# peptidylprolyl isomerase (fkbp7), Danio rerio [Q7ZZ60]

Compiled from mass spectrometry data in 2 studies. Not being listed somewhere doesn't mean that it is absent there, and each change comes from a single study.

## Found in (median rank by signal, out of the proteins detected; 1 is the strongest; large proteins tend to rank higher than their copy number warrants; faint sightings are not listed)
  larval trunk: no. 2000 of 5700 (1 study)

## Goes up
  day 14 (stationary phase) vs day 8 (exponential phase) [zebrafish PAC2 embryonic cell line cultured cells]: 1.6× (n=4)
  day 28 (late stationary phase) vs day 4 (early exponential phase) [zebrafish PAC2 embryonic cell line cultured cells]: 2.9× (n=3)
  day 18 (early stationary phase) vs day 7 (mid-exponential phase) [zebrafish PAC2 embryonic cell line cultured cells]: 1.9× (n=3)